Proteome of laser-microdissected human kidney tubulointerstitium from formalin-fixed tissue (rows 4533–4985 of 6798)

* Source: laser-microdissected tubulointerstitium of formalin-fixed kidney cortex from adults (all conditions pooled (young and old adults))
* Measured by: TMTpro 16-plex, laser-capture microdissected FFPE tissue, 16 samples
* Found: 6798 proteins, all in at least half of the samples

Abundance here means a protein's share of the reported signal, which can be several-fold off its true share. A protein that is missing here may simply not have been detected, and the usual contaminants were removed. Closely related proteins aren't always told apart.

gene name	protein id	name	amount (ppm)
NSUN4	Q96CB9	5-cytosine rRNA methyltransferase NSUN4	26
KIFAP3	Q92845	Kinesin-associated protein 3	26
NNMT	P40261	Nicotinamide N-methyltransferase	26
RUFY2	Q8WXA3	RUN and FYVE domain-containing protein 2	26
SHANK2	Q9UPX8	SH3 and multiple ankyrin repeat domains protein 2	26
SLC39A14	Q15043	Metal cation symporter ZIP14	25
NACC1	Q96RE7	Nucleus accumbens-associated protein 1	25
GSK3B	P49841	Glycogen synthase kinase-3 beta	25
PPP1R9A	Q9ULJ8	Neurabin-1	25
CASP3	P42574	Caspase-3	25
FASTKD1	Q53R41	FAST kinase domain-containing protein 1, mitochondrial	25
TTC36	A6NLP5	Tetratricopeptide repeat protein 36	25
PPHLN1	Q8NEY8	Periphilin-1	25
TLE3/TLE4/TLE1/…	Q04726	Transducin-like enhancer protein 3	25
KYAT1	Q16773	Kynurenine--oxoglutarate transaminase 1	25
MYL11	Q96A32	Myosin regulatory light chain 11	25
SLC5A8	Q8N695	Sodium-coupled monocarboxylate transporter 1	25
CLSTN1	O94985	Calsyntenin-1	25
SDCBP	O00560	Syntenin-1	25
C11orf52	Q96A22	Uncharacterized protein C11orf52	25
HMGB2	P26583	High mobility group protein B2	25
RPF2	Q9H7B2	Ribosome production factor 2 homolog	25
XRCC4	Q13426	DNA repair protein XRCC4	25
UBE2O	Q9C0C9	(E3-independent) E2 ubiquitin-conjugating enzyme	25
RRP8	O43159	Ribosomal RNA-processing protein 8	25
ABL1	P00519	Tyrosine-protein kinase ABL1	25
RBM5	P52756	RNA-binding protein 5	25
NPC1	O15118	NPC intracellular cholesterol transporter 1	25
DNAJB9	Q9UBS3	DnaJ homolog subfamily B member 9	25
RFK	Q969G6	Riboflavin kinase	25
RAB4A	P20338	Ras-related protein Rab-4A	25
CPT1B	Q92523	Carnitine O-palmitoyltransferase 1, muscle isoform	25
PPP1CC	P36873	Serine/threonine-protein phosphatase PP1-gamma catalytic subunit	25
RPL37	P61927	Large ribosomal subunit protein eL37	25
TCF25	Q9BQ70	Ribosome quality control complex subunit TCF25	25
ENPP4	Q9Y6X5	Bis(5'-adenosyl)-triphosphatase ENPP4	25
LEO1	Q8WVC0	RNA polymerase-associated protein LEO1	25
HSF1	Q00613	Heat shock factor protein 1	25
IGLV1-47/IGLV1-44	P01700	Immunoglobulin lambda variable 1-47	25
LGALSL	Q3ZCW2	Galectin-related protein	25
TMEM65	Q6PI78	Transmembrane protein 65	25
COL6A6	A6NMZ7	Collagen alpha-6(VI) chain	25
CASP9	P55211	Caspase-9	25
COMMD1	Q8N668	COMM domain-containing protein 1	25
TUBB4A	P04350	Tubulin beta-4A chain	25
BCCIP	Q9P287	BRCA2 and CDKN1A-interacting protein	25
MYO9A	B2RTY4	Unconventional myosin-IXa	25
RBM42	Q9BTD8	RNA-binding protein 42	25
COX17	Q14061	Cytochrome c oxidase copper chaperone	25
PTBP2	Q9UKA9	Polypyrimidine tract-binding protein 2	25
PTTG1IP	P53801	Pituitary tumor-transforming gene 1 protein-interacting protein	25
SLC26A6	Q9BXS9	Solute carrier family 26 member 6	25
DAAM1	Q9Y4D1	Disheveled-associated activator of morphogenesis 1	25
PSEN1	P49768	Presenilin-1	25
ATG5	Q9H1Y0	Autophagy protein 5	25
DCAF11	Q8TEB1	DDB1- and CUL4-associated factor 11	25
HSDL1	Q3SXM5	Inactive hydroxysteroid dehydrogenase-like protein 1	25
SNX15	Q9NRS6	Sorting nexin-15	25
IRAG2	Q12912	Inositol 1,4,5-triphosphate receptor associated 2	24
PUM3	Q15397	Pumilio homolog 3	24
PAK1IP1	Q9NWT1	p21-activated protein kinase-interacting protein 1	24
ACOT4	Q8N9L9	Peroxisomal succinyl-coenzyme A thioesterase	24
TTC8	Q8TAM2	Tetratricopeptide repeat protein 8	24
RHOB	P62745	Rho-related GTP-binding protein RhoB	24
HSP90AB4P	Q58FF6	Putative heat shock protein HSP 90-beta 4	24
TOR1AIP2	Q8NFQ8	Torsin-1A-interacting protein 2	24
YTHDC2	Q9H6S0	3'-5' RNA helicase YTHDC2	24
SPTLC2	O15270	Serine palmitoyltransferase 2	24
DRAP1	Q14919	Dr1-associated corepressor	24
ELP6	Q0PNE2	Elongator complex protein 6	24
PPIL2	Q13356	RING-type E3 ubiquitin-protein ligase PPIL2	24
BAD	Q92934	Bcl2-associated agonist of cell death	24
KCNJ15	Q99712	ATP-sensitive inward rectifier potassium channel 15	24
IP6K1	Q92551	Inositol hexakisphosphate kinase 1	24
TBC1D8B	Q0IIM8	TBC1 domain family member 8B	24
RTN2	O75298	Reticulon-2	24
ARFIP2	P53365	Arfaptin-2	24
SERF2	P84101	Small EDRK-rich factor 2	24
BST2	Q10589	Bone marrow stromal antigen 2	24
ASB9	Q96DX5	Ankyrin repeat and SOCS box protein 9	24
PIP5K1C	O60331	Phosphatidylinositol 4-phosphate 5-kinase type-1 gamma	24
ROMO1	P60602	Reactive oxygen species modulator 1	24
CCN2	P29279	CCN family member 2	24
CPEB2/CPEB3	Q7Z5Q1	Cytoplasmic polyadenylation element-binding protein 2	24
GTF3C5	Q9Y5Q8	General transcription factor 3C polypeptide 5	24
ZNRD2	O60232	Protein ZNRD2	24
PPM1K	Q8N3J5	Protein phosphatase Mn(2+)-dependent 1K	24
GRTP1	Q5TC63	Growth hormone-regulated TBC protein 1	24
CCNT1	O60563	Cyclin-T1	24
ENTPD2	Q9Y5L3	Ectonucleoside triphosphate diphosphohydrolase 2	24
PSMB10	P40306	Proteasome subunit beta type-10	24
ZFYVE19	Q96K21	Abscission/NoCut checkpoint regulator	24
NMT2	O60551	Glycylpeptide N-tetradecanoyltransferase 2	24
HOXD8	P13378	Homeobox protein Hox-D8	24
DR1	Q01658	Protein Dr1	24
CORO2B	Q9UQ03	Coronin-2B	24
CASP7	P55210	Caspase-7	24
SCARB1	Q8WTV0	Scavenger receptor class B member 1	24
DNAH5	Q8TE73	Dynein axonemal heavy chain 5	24
ALPI	P09923	Intestinal-type alkaline phosphatase	24
C4BPB	P20851	C4b-binding protein beta chain	24
TRABD	Q9H4I3	TraB domain-containing protein	24
UBE2R2	Q712K3	Ubiquitin-conjugating enzyme E2 R2	24
DHX57	Q6P158	Putative ATP-dependent RNA helicase DHX57	24
EIF4E2	O60573	Eukaryotic translation initiation factor 4E type 2	24
GRWD1	Q9BQ67	Glutamate-rich WD repeat-containing protein 1	24
RSF1	Q96T23	Remodeling and spacing factor 1	24
COQ4	Q9Y3A0	Ubiquinone biosynthesis protein COQ4 homolog, mitochondrial	24
HLA-DPA1	P20036	HLA class II histocompatibility antigen, DP alpha 1 chain	23
NELFCD	Q8IXH7	Negative elongation factor C/D	23
LSM3	P62310	U6 snRNA-associated Sm-like protein LSm3	23
CDC40	O60508	Pre-mRNA-processing factor 17	23
TMEM9	Q9P0T7	Proton-transporting V-type ATPase complex assembly regulator TMEM9	23
VIRMA	Q69YN4	Protein virilizer homolog	23
ARSD	P51689	Arylsulfatase D	23
MRPL55	Q7Z7F7	Large ribosomal subunit protein mL55	23
DTD1	Q8TEA8	D-aminoacyl-tRNA deacylase 1	23
KANK4	Q5T7N3	KN motif and ankyrin repeat domain-containing protein 4	23
PARN	O95453	Poly(A)-specific ribonuclease PARN	23
TATDN3	Q17R31	Deoxyribonuclease TATDN3	23
EXOSC3	Q9NQT5	Exosome complex component RRP40	23
LSP1	P33241	Lymphocyte-specific protein 1	23
PRNP	P04156	Major prion protein	23
VPS39	Q96JC1	Vam6/Vps39-like protein	23
UEVLD	Q8IX04	Ubiquitin-conjugating enzyme E2 variant 3	23
TEFM	Q96QE5	Transcription elongation factor, mitochondrial	23
TRMT1L	Q7Z2T5	tRNA (guanine(27)-N(2))-dimethyltransferase	23
RIT1	Q92963	GTP-binding protein Rit1	23
POFUT2	Q9Y2G5	GDP-fucose protein O-fucosyltransferase 2	23
C1orf50	Q9BV19	Uncharacterized protein C1orf50	23
ERCC2	P18074	General transcription and DNA repair factor IIH helicase subunit XPD	23
ZC3H11A/ZC3H11B	O75152	Zinc finger CCCH domain-containing protein 11A	23
MTMR2	Q13614	Phosphatidylinositol-3,5-bisphosphate 3-phosphatase MTMR2	23
AGO3	Q9H9G7	Protein argonaute-3	23
NBEAL1	Q6ZS30	Neurobeachin-like protein 1	23
DNMBP	Q6XZF7	Dynamin-binding protein	23
BOLA2	Q9H3K6	BolA-like protein 2	23
KCNJ10	P78508	ATP-sensitive inward rectifier potassium channel 10	23
CCDC25	Q86WR0	Coiled-coil domain-containing protein 25	23
MTMR1	Q13613	Phosphatidylinositol-3-phosphate phosphatase MTMR1	23
KIF3A	Q9Y496	Kinesin-like protein KIF3A	23
SCD5	Q86SK9	Stearoyl-CoA desaturase 5	23
CST6	Q15828	Cystatin-M	23
DCUN1D5	Q9BTE7	DCN1-like protein 5	23
DHX37	Q8IY37	Probable ATP-dependent RNA helicase DHX37	23
TMX2	Q9Y320	Thioredoxin-related transmembrane protein 2	23
FHL3	Q13643	Four and a half LIM domains protein 3	23
PSMG3	Q9BT73	Proteasome assembly chaperone 3	23
ZC3H7B	Q9UGR2	Zinc finger CCCH domain-containing protein 7B	23
NCBP2AS2	Q69YL0	Protein NCBP2AS2	23
PHF23	Q9BUL5	PHD finger protein 23	23
SAP30BP	Q9UHR5	SAP30-binding protein	23
DNASE2	O00115	Deoxyribonuclease-2-alpha	23
MTA1	Q13330	Metastasis-associated protein MTA1	23
BICD2	Q8TD16	Protein bicaudal D homolog 2	23
ITGB6	P18564	Integrin beta-6	23
PPWD1	Q96BP3	Peptidylprolyl isomerase domain and WD repeat-containing protein 1	23
DNAAF5	Q86Y56	Dynein axonemal assembly factor 5	23
MRPS24	Q96EL2	Small ribosomal subunit protein uS3m	23
MANBA	O00462	Beta-mannosidase	23
TBC1D22A	Q8WUA7	TBC1 domain family member 22A	23
PWP2	Q15269	Periodic tryptophan protein 2 homolog	23
ADCY6	O43306	Adenylate cyclase type 6	23
AACS	Q86V21	Acetoacetyl-CoA synthetase	23
INTS6	Q9UL03	Integrator complex subunit 6	23
TOMM5	Q8N4H5	Mitochondrial import receptor subunit TOM5 homolog	23
SIK3	Q9Y2K2	Serine/threonine-protein kinase SIK3	23
HCCS	P53701	Holocytochrome c-type synthase	23
C11orf98	E9PRG8	Uncharacterized protein C11orf98	23
UQCC1	Q9NVA1	Ubiquinol-cytochrome c reductase complex assembly factor 1	23
WDR43	Q15061	WD repeat-containing protein 43	23
TMF1	P82094	TATA element modulatory factor	23
CHMP1B	Q7LBR1	Charged multivesicular body protein 1b	23
ANTXR2	P58335	Anthrax toxin receptor 2	23
RMC1	Q96DM3	Regulator of MON1-CCZ1 complex	23
DDR1	Q08345	Epithelial discoidin domain-containing receptor 1	23
SNX33	Q8WV41	Sorting nexin-33	23
MEAF6	Q9HAF1	Chromatin modification-related protein MEAF6	22
EMC10	Q5UCC4	ER membrane protein complex subunit 10	22
ABI3BP	Q7Z7G0	Target of Nesh-SH3	22
OTUD4	Q01804	OTU domain-containing protein 4	22
TCEA3	O75764	Transcription elongation factor A protein 3	22
PXMP2	Q9NR77	Peroxisomal membrane protein 2	22
BLTP2	Q14667	Bridge-like lipid transfer protein family member 2	22
ATP23	Q9Y6H3	Mitochondrial inner membrane protease ATP23 homolog	22
MRPL30	Q8TCC3	Large ribosomal subunit protein uL30m	22
NUDT16L1	Q9BRJ7	Tudor-interacting repair regulator protein	22
POLR2L	P62875	DNA-directed RNA polymerases I, II, and III subunit RPABC5	22
SLC25A40	Q8TBP6	Mitochondrial glutathione transporter SLC25A40	22
PYCR2	Q96C36	Pyrroline-5-carboxylate reductase 2	22
SH3YL1	Q96HL8	SH3 domain-containing YSC84-like protein 1	22
EDC3	Q96F86	Enhancer of mRNA-decapping protein 3	22
EXOSC9	Q06265	Exosome complex component RRP45	22
PCMTD1	Q96MG8	Protein-L-isoaspartate O-methyltransferase domain-containing protein 1	22
PHKA1	P46020	Phosphorylase b kinase regulatory subunit alpha, skeletal muscle isoform	22
UCKL1	Q9NWZ5	Uridine-cytidine kinase-like 1	22
FKBP7	Q9Y680	Peptidyl-prolyl cis-trans isomerase FKBP7	22
HECW1	Q76N89	E3 ubiquitin-protein ligase HECW1	22
FKBP11	Q9NYL4	Peptidyl-prolyl cis-trans isomerase FKBP11	22
ATP7A	Q04656	Copper-transporting ATPase 1	22
NOL6	Q9H6R4	Nucleolar protein 6	22
SLC7A9	P82251	b(0,+)-type amino acid transporter 1	22
LIAS	O43766	Lipoyl synthase, mitochondrial	22
MOB2	Q70IA6	MOB kinase activator 2	22
DNAJC21	Q5F1R6	DnaJ homolog subfamily C member 21	22
TCN2	P20062	Transcobalamin-2	22
CTNNAL1	Q9UBT7	Alpha-catulin	22
DERPC	P0CG12	Decreased expression in renal and prostate cancer protein	22
ADAM17	P78536	Disintegrin and metalloproteinase domain-containing protein 17	22
PRKCZ	Q05513	Protein kinase C zeta type	22
CAV2	P51636	Caveolin-2	22
FAM177A1	Q8N128	Protein FAM177A1	22
FAM50A/FAM50B	Q14320	Protein FAM50A	22
OSBPL10	Q9BXB5	Oxysterol-binding protein-related protein 10	22
CDC26	Q8NHZ8	Anaphase-promoting complex subunit CDC26	22
PAXBP1	Q9Y5B6	PAX3- and PAX7-binding protein 1	22
OARD1	Q9Y530	ADP-ribose glycohydrolase OARD1	22
TIMP1	P01033	Metalloproteinase inhibitor 1	22
DCAF7	P61962	DDB1- and CUL4-associated factor 7	22
TEX10	Q9NXF1	Testis-expressed protein 10	22
MLH1	P40692	DNA mismatch repair protein Mlh1	22
ARHGAP6	O43182	Rho GTPase-activating protein 6	22
PWP1	Q13610	Periodic tryptophan protein 1 homolog	22
SPIN1/SPIN3	Q9Y657	Spindlin-1	22
RFX5	P48382	DNA-binding protein RFX5	22
ABLIM2	Q6H8Q1	Actin-binding LIM protein 2	22
RING1	Q06587	E3 ubiquitin-protein ligase RING1	22
RPP38	P78345	Ribonuclease P protein subunit p38	22
SRSF4	Q08170	Serine/arginine-rich splicing factor 4	22
CLEC14A	Q86T13	C-type lectin domain family 14 member A	22
ZC3H13	Q5T200	Zinc finger CCCH domain-containing protein 13	22
LSM6	P62312	U6 snRNA-associated Sm-like protein LSm6	22
UTP20	O75691	Small subunit processome component 20 homolog	22
RBBP6	Q7Z6E9	E3 ubiquitin-protein ligase RBBP6	22
NR3C1	P04150	Glucocorticoid receptor	22
MAST3	O60307	Microtubule-associated serine/threonine-protein kinase 3	22
GNPNAT1	Q96EK6	Glucosamine 6-phosphate N-acetyltransferase	22
SLC6A8	P48029	Sodium- and chloride-dependent creatine transporter 1	22
NUDT14	O95848	Uridine diphosphate glucose pyrophosphatase NUDT14	22
ZC3H7A	Q8IWR0	Zinc finger CCCH domain-containing protein 7A	22
C9orf78	Q9NZ63	Splicing factor C9orf78	22
GNL3	Q9BVP2	Guanine nucleotide-binding protein-like 3	22
UGT8	Q16880	2-hydroxyacylsphingosine 1-beta-galactosyltransferase	22
SLC6A13	Q9NSD5	Sodium- and chloride-dependent GABA transporter 2	22
TSSC4	Q9Y5U2	U5 small nuclear ribonucleoprotein TSSC4	22
SRP19	P09132	Signal recognition particle 19 kDa protein	22
STEAP4	Q687X5	Metalloreductase STEAP4	22
UTP4	Q969X6	U3 small nucleolar RNA-associated protein 4 homolog	21
CTSF	Q9UBX1	Cathepsin F	21
AP3S2	P59780	AP-3 complex subunit sigma-2	21
BORCS7	Q96B45	BLOC-1-related complex subunit 7	21
LIPT2	A6NK58	Octanoyl-[acyl-carrier-protein]:protein N-octanoyltransferase LIPT2, mitochondrial	21
SELENOM	Q8WWX9	Selenoprotein M	21
WBP2	Q969T9	WW domain-binding protein 2	21
KIFC3	Q9BVG8	Kinesin-like protein KIFC3	21
HIF1AN	Q9NWT6	Hypoxia-inducible factor 1-alpha inhibitor	21
CREBBP	Q92793	CREB-binding protein	21
SARG	Q9BW04	Specifically androgen-regulated gene protein	21
UNG	P13051	Uracil-DNA glycosylase	21
H2BC1	Q96A08	Histone H2B type 1-A	21
CENPV	Q7Z7K6	Centromere protein V	21
MEMO1	Q9Y316	Protein MEMO1	21
ZBTB20	Q9HC78	Zinc finger and BTB domain-containing protein 20	21
PLAT	P00750	Tissue-type plasminogen activator	21
SMTNL2	Q2TAL5	Smoothelin-like protein 2	21
BOLA1	Q9Y3E2	BolA-like protein 1	21
YIPF3	Q9GZM5	Protein YIPF3	21
NOTCH3	Q9UM47	Neurogenic locus notch homolog protein 3	21
AHSP	Q9NZD4	Alpha-hemoglobin-stabilizing protein	21
PYROXD2	Q8N2H3	Pyridine nucleotide-disulfide oxidoreductase domain-containing protein 2	21
MTERF3	Q96E29	Transcription termination factor 3, mitochondrial	21
GBP2	P32456	Guanylate-binding protein 2	21
BECN1	Q14457	Beclin-1	21
UBE2G2	P60604	Ubiquitin-conjugating enzyme E2 G2	21
ATXN7L3B	Q96GX2	Ataxin-7-like protein 3B	21
FMO3	P31513	Flavin-containing monooxygenase 3	21
RNF14	Q9UBS8	E3 ubiquitin-protein ligase RNF14	21
NHEJ1	Q9H9Q4	Non-homologous end-joining factor 1	21
CMC1	Q7Z7K0	COX assembly mitochondrial protein homolog	21
RWDD4	Q6NW29	RWD domain-containing protein 4	21
PIK3R2	O00459	Phosphatidylinositol 3-kinase regulatory subunit beta	21
PTH1R	Q03431	Parathyroid hormone/parathyroid hormone-related peptide receptor	21
COX20	Q5RI15	Cytochrome c oxidase assembly protein COX20, mitochondrial	21
RBBP5	Q15291	Retinoblastoma-binding protein 5	21
PLPP1	O14494	Phospholipid phosphatase 1	21
VPS37C	A5D8V6	Vacuolar protein sorting-associated protein 37C	21
NRBP2	Q9NSY0	Nuclear receptor-binding protein 2	21
SMARCA1	P28370	SWI/SNF-related matrix-associated actin-dependent regulator of chromatin subfamily A member 1	21
COMMD6	Q7Z4G1	COMM domain-containing protein 6	21
POTEI	P0CG38	POTE ankyrin domain family member I	21
CALCOCO1	Q9P1Z2	Calcium-binding and coiled-coil domain-containing protein 1	21
MTFMT	Q96DP5	Methionyl-tRNA formyltransferase, mitochondrial	21
EIF4EBP2	Q13542	Eukaryotic translation initiation factor 4E-binding protein 2	21
TNFAIP2	Q03169	Tumor necrosis factor alpha-induced protein 2	21
CUTC	Q9NTM9	Copper homeostasis protein cutC homolog	21
DNTTIP2	Q5QJE6	Deoxynucleotidyltransferase terminal-interacting protein 2	21
ABCB11	O95342	Bile salt export pump	21
HEATR1	Q9H583	HEAT repeat-containing protein 1	21
MT-ATP8	P03928	ATP synthase F(0) complex subunit 8	21
PM20D2	Q8IYS1	Xaa-Arg dipeptidase	21
SMARCA4	P51532	SWI/SNF-related matrix-associated actin-dependent regulator of chromatin subfamily A member 4	21
C19orf53	Q9UNZ5	Leydig cell tumor 10 kDa protein homolog	21
GALC	P54803	Galactocerebrosidase	21
ARHGEF6	Q15052	Rho guanine nucleotide exchange factor 6	21
TNFAIP8	O95379	Tumor necrosis factor alpha-induced protein 8	21
DHRS13	Q6UX07	Dehydrogenase/reductase SDR family member 13	21
PTEN	P60484	Phosphatidylinositol 3,4,5-trisphosphate 3-phosphatase and dual-specificity protein phosphatase PTEN	21
BCAR3	O75815	Breast cancer anti-estrogen resistance protein 3	21
C8orf33	Q9H7E9	UPF0488 protein C8orf33	21
COL2A1	P02458	Collagen alpha-1(II) chain	21
AKAP8	O43823	A-kinase anchor protein 8	21
EMC3	Q9P0I2	ER membrane protein complex subunit 3	21
CD151	P48509	CD151 antigen	21
RNF13	O43567	E3 ubiquitin-protein ligase RNF13	21
MCMBP	Q9BTE3	Mini-chromosome maintenance complex-binding protein	21
MRPL48	Q96GC5	Large ribosomal subunit protein mL48	21
GNG2	P59768	Guanine nucleotide-binding protein G(I)/G(S)/G(O) subunit gamma-2	21
G6PC1	P35575	Glucose-6-phosphatase catalytic subunit 1	21
AGTRAP	Q6RW13	Type-1 angiotensin II receptor-associated protein	21
PLEKHA2	Q9HB19	Pleckstrin homology domain-containing family A member 2	21
POLR2E	P19388	DNA-directed RNA polymerases I, II, and III subunit RPABC1	21
POP1	Q99575	Ribonucleases P/MRP protein subunit POP1	21
ZHX3	Q9H4I2	Zinc fingers and homeoboxes protein 3	21
IGKV1-6/IGKV1-12/IGKV1D-12	A0A0C4DH72	Immunoglobulin kappa variable 1-6	21
BOD1L1	Q8NFC6	Biorientation of chromosomes in cell division protein 1-like 1	21
IGF1R	P08069	Insulin-like growth factor 1 receptor	21
NPHS1	O60500	Nephrin	21
AAMP	Q13685	Angio-associated migratory cell protein	21
TAGLN3	Q9UI15	Transgelin-3	21
PLA2G4F	Q68DD2	Cytosolic phospholipase A2 zeta	21
STON1	Q9Y6Q2	Stonin-1	21
NPTN	Q9Y639	Neuroplastin	21
DMXL2	Q8TDJ6	DmX-like protein 2	21
CBX8	Q9HC52	Chromobox protein homolog 8	20
OAS1	P00973	2'-5'-oligoadenylate synthase 1	20
HSPBP1	Q9NZL4	Hsp70-binding protein 1	20
RGL2	O15211	Ral guanine nucleotide dissociation stimulator-like 2	20
UBQLN2	Q9UHD9	Ubiquilin-2	20
DCTPP1	Q9H773	dCTP pyrophosphatase 1	20
DDHD2	O94830	Triacylglycerol hydrolase DDHD2	20
B4GALT1	P15291	Beta-1,4-galactosyltransferase 1	20
BLOC1S4	Q9NUP1	Biogenesis of lysosome-related organelles complex 1 subunit 4	20
ELMO1	Q92556	Engulfment and cell motility protein 1	20
CCDC66	A2RUB6	Coiled-coil domain-containing protein 66	20
ARMC6	Q6NXE6	Armadillo repeat-containing protein 6	20
GTPBP3	Q969Y2	5-taurinomethyluridine-[tRNA] synthase subunit GTPB3, mitochondrial	20
CHI3L1	P36222	Chitinase-3-like protein 1	20
RBM34	P42696	RNA-binding protein 34	20
GATAD2A	Q86YP4	Transcriptional repressor p66-alpha	20
TDP2	O95551	Tyrosyl-DNA phosphodiesterase 2	20
PPP1R1A	Q13522	Protein phosphatase 1 regulatory subunit 1A	20
IL6ST	P40189	Interleukin-6 receptor subunit beta	20
CHAD	O15335	Chondroadherin	20
DUS2	Q9NX74	tRNA-dihydrouridine(20) synthase [NAD(P)+]-like	20
IRAG1	Q9Y6F6	Inositol 1,4,5-triphosphate receptor associated 1	20
MYO9B	Q13459	Unconventional myosin-IXb	20
SERAC1	Q96JX3	Protein SERAC1	20
CPN1	P15169	Carboxypeptidase N catalytic chain	20
SH3BP4	Q9P0V3	SH3 domain-binding protein 4	20
TMEM230	Q96A57	Transmembrane protein 230	20
RBM7	Q9Y580	RNA-binding protein 7	20
ECE1	P42892	Endothelin-converting enzyme 1	20
CHCHD1	Q96BP2	Small ribosomal subunit protein mS37	20
NOL3	O60936	Nucleolar protein 3	20
NAALADL2	Q58DX5	Inactive N-acetylated-alpha-linked acidic dipeptidase-like protein 2	20
FXN	Q16595	Frataxin, mitochondrial	20
NUP37	Q8NFH4	Nucleoporin Nup37	20
SERPINA10	Q9UK55	Protein Z-dependent protease inhibitor	20
POLR2D	O15514	DNA-directed RNA polymerase II subunit RPB4	20
MLF2	Q15773	Myeloid leukemia factor 2	20
CRELD2	Q6UXH1	Protein disulfide isomerase CRELD2	20
IRF6	O14896	Interferon regulatory factor 6	20
GDAP2	Q9NXN4	Ganglioside-induced differentiation-associated protein 2	20
TXNL4A	P83876	Thioredoxin-like protein 4A	20
LRWD1	Q9UFC0	Leucine-rich repeat and WD repeat-containing protein 1	20
NCALD	P61601	Neurocalcin-delta	20
RTN1	Q16799	Reticulon-1	20
ADD2	P35612	Beta-adducin	20
APOA5	Q6Q788	Apolipoprotein A-V	20
IFI35	P80217	Interferon-induced 35 kDa protein	20
OPHN1	O60890	Oligophrenin-1	20
MAL2	Q969L2	Protein MAL2	20
TAP1	Q03518	Antigen peptide transporter 1	20
PANK2	Q9BZ23	Pantothenate kinase 2, mitochondrial	20
VKORC1L1	Q8N0U8	Vitamin K epoxide reductase complex subunit 1-like protein 1	20
NGEF	Q8N5V2	Ephexin-1	20
S100A2	P29034	Protein S100-A2	20
CHMP7	Q8WUX9	Charged multivesicular body protein 7	20
NF1	P21359	Neurofibromin	20
PTRH2	Q9Y3E5	Peptidyl-tRNA hydrolase 2, mitochondrial	20
FRMD8	Q9BZ67	FERM domain-containing protein 8	20
LYN	P07948	Tyrosine-protein kinase Lyn	20
CETN3	O15182	Centrin-3	20
IGHV4-28	A0A0C4DH34	Immunoglobulin heavy variable 4-28	20
CYTH3	O43739	Cytohesin-3	20
KIDINS220	Q9ULH0	Kinase D-interacting substrate of 220 kDa	20
MSH6	P52701	DNA mismatch repair protein Msh6	20
PDE3A	Q14432	cGMP-inhibited 3',5'-cyclic phosphodiesterase 3A	20
CHLSN	Q9BRJ6	Protein cholesin	20
PRKAG2	Q9UGJ0	5'-AMP-activated protein kinase subunit gamma-2	20
UFC1	Q9Y3C8	Ubiquitin-fold modifier-conjugating enzyme 1	20
MAP7D1	Q3KQU3	MAP7 domain-containing protein 1	20
CRTAP	O75718	Cartilage-associated protein	20
NRM	Q8IXM6	Nurim	20
MEAK7	Q6P9B6	MTOR-associated protein MEAK7	20
MAGI2	Q86UL8	Membrane-associated guanylate kinase, WW and PDZ domain-containing protein 2	20
SRGAP2	O75044	SLIT-ROBO Rho GTPase-activating protein 2	20
FBXL8	Q96CD0	F-box/LRR-repeat protein 8	20
NOA1	Q8NC60	Nitric oxide-associated protein 1	20
NOSTRIN	Q8IVI9	Nostrin	20
MINK1	Q8N4C8	Misshapen-like kinase 1	20
INTS7	Q9NVH2	Integrator complex subunit 7	20
WDR59	Q6PJI9	GATOR2 complex protein WDR59	20
GPAA1	O43292	GPI-anchor transamidase component GPAA1	20
SURF6	O75683	Surfeit locus protein 6	19
DNM1	Q05193	Dynamin-1	19
SLC47A2	Q86VL8	Multidrug and toxin extrusion protein 2	19
SRPX	P78539	Sushi repeat-containing protein SRPX	19
SDAD1	Q9NVU7	Protein SDA1 homolog	19
MINPP1	Q9UNW1	Multiple inositol polyphosphate phosphatase 1	19
MACO1	Q8N5G2	Macoilin	19
CPTP	Q5TA50	Ceramide-1-phosphate transfer protein	19
TMEM165	Q9HC07	Putative divalent cation/proton antiporter TMEM165	19
MUC19	Q7Z5P9	Mucin-19	19
GLTPD2	A6NH11	Glycolipid transfer protein domain-containing protein 2	19
MMP2	P08253	72 kDa type IV collagenase	19
SH3TC1	Q8TE82	SH3 domain and tetratricopeptide repeat-containing protein 1	19
UBAP1	Q9NZ09	Ubiquitin-associated protein 1	19
FGF2	P09038	Fibroblast growth factor 2	19
POGLUT1	Q8NBL1	Protein O-glucosyltransferase 1	19
CCDC134	Q9H6E4	Coiled-coil domain-containing protein 134	19
SYNGR2	O43760	Synaptogyrin-2	19
FAU	P62861	Ubiquitin-like FUBI-ribosomal protein eS30 fusion protein	19
ABCC1	P33527	Multidrug resistance-associated protein 1	19
UBE3B	Q7Z3V4	Ubiquitin-protein ligase E3B	19
METTL16	Q86W50	RNA N(6)-adenosine-methyltransferase METTL16	19
UXS1	Q8NBZ7	UDP-glucuronic acid decarboxylase 1	19
POLR2M	P0CAP2	DNA-directed RNA polymerase II subunit GRINL1A	19
SSR3	Q9UNL2	Translocon-associated protein subunit gamma	19
MAN1A2	O60476	Mannosyl-oligosaccharide 1,2-alpha-mannosidase IB	19
CARD19	Q96LW7	Caspase recruitment domain-containing protein 19	19
NDUFAF6	Q330K2	NADH dehydrogenase (ubiquinone) complex I, assembly factor 6	19
PEX14	O75381	Peroxisomal membrane protein PEX14	19
MSH3	P20585	DNA mismatch repair protein Msh3	19
MAB21L4	Q08AI8	Protein mab-21-like 4	19
BCAP29	Q9UHQ4	B-cell receptor-associated protein 29	19
SLC25A51	Q9H1U9	Mitochondrial nicotinamide adenine dinucleotide transporter SLC25A51	19
SCRN3	Q0VDG4	Secernin-3	19
ANKRD28	O15084	Serine/threonine-protein phosphatase 6 regulatory ankyrin repeat subunit A	19
ARPP19	P56211	cAMP-regulated phosphoprotein 19	19
TOMM6	Q96B49	Mitochondrial import receptor subunit TOM6 homolog	19
MYORG	Q6NSJ0	Myogenesis-regulating glycosidase	19
ARHGAP29	Q52LW3	Rho GTPase-activating protein 29	19